Drosophila melanogaster CG6537 – DET1- and DDB1-associated protein 1

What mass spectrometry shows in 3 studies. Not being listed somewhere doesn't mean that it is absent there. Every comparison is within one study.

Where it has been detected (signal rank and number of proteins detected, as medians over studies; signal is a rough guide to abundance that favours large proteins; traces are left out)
• S2R+ cells	#2600 of 4200 (1 study)
• testis	#3800 of 5700 (1 study)

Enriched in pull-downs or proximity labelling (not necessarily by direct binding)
• detour:GFP pull-down vs GFP alone — anti-GFP pull-downs from Drosophila S2 cells vs anti-GFP pull-downs from Drosophila S2 cells expressing GFP — quantified only in detour:GFP (n=3)